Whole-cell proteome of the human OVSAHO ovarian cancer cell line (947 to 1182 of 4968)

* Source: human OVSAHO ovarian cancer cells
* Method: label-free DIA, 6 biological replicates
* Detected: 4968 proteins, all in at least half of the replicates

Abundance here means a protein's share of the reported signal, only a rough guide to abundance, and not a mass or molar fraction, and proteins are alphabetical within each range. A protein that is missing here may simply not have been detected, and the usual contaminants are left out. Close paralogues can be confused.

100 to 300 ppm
ABCB7; ACAD9; ACADSB; ACLY; ACOT9; ACOX1; ACTBL2; ADH5; ADISSP; ADPRS; AKR7A2; ALDH9A1; ALPP; ANP32E; ANXA7; AP2B1/AP1B1; AP2M1; APEH; APOO; ARPC5L; ATAD3A; ATXN10; BAG2.
BAG6; BAIAP2; BAZ1B; BDH1; BZW2; CAPNS1; CAPRIN1; CAPS; CD2AP; CD63; CD9; CHCHD3; CLNS1A; CLTB; CNOT1; COPG1; CPSF6; CPSF7; CPT2; CRTAP; CSNK2B; CUL1; DAZAP1.
DCDC2; DEGS1; DENR; DERL1; DHPS; DIAPH1; DKC1; DLST; DNAJA3; DPYSL2; DSP; DYNLL1/DYNLL2; ECI1; EEF1E1; EFTUD2; EHD1; EIF1B/EIF1; EIF3J; EIF3L; EIF4B; EIF4G2; EIF5; ENAH.
EPS8L2; ERAP1; EZR; FAM3C; FAM98B; FARSB; GAA; GCDH; GFUS; GNB2; GNL1; GNL3L; GPD2; GPX1; GPX8; GRB2; GRHPR; GYS1; HADH; HCFC1; HDAC1; HDLBP; HLA-C.
HNRNPH3; HNRNPUL1; HSPA2; HSPH1; IFITM3; IPO7; IQGAP2; KIAA0319L; KPNA6; LANCL1; LIN7C; LMNB2; LSM8; LYPLA1; MANF; MAPK1; MARCKSL1; MAT2B; ME2; MRPL17; MRPL23; MRPL24; MRPL47.
MTA2; MTHFD2; MYCBP; NCAM1; NCBP1; NCSTN; NDUFA13; NDUFA2; NDUFB10; NDUFB4; NDUFS2; NDUFS3; NELFE; NENF; NFKB2; NIPSNAP1; NIPSNAP2; NRDC; NUP93; PAFAH1B1; PBDC1; PCCB; PCK2.
PCMT1; PFAS; PFDN1; PFDN5; PGAM5; PLIN3; PMPCB; PNPO; POLR1C; PPP1CA; PPP1R12A; PPP1R14B; PRKACA/PRKACB; PRKAR2A; PRMT5; PSIP1; PSMB2; PSMB5; PSMC5; PSMD10; PSMD3; PSMD6; PSMD7.
PTK7; PTMS; PTPA; PYCR2; RAB11B; RAB4A; RAB5C; RAB6A; RAC1; RAVER1; RBM47; RBM8A; RECQL; RHEB; RNASET2; ROMO1; RPA1; RPL36A; RPL37A; RPS24; RSL1D1; RTRAF; SAFB.
SAFB2; SAMHD1; SCRN1; SDHA; SEC11A; SEC13; SEC16A; SEC23A; SEC23B; SF1; SLC25A1; SMARCA5; SMS; SNRNP40; SNRPA1; SNRPB; SNRPB2; SNX12; SPTAN1; SRP68; SRRT; STAT1; STAU1.
STK24; STRAP; SURF4; TAX1BP3; TBCD; TCERG1; TCOF1; TES; TFAM; THBS3; TMCO1; TPD52; TRAPPC3; TRIM25; TTC1; TTLL12; TUBB4B; TXNL1; UBE2H; UBE2K; UBTF; UBXN1; UFC1.
VAPA; WDR77; XPO7; YAP1; YME1L1; ZFPL1.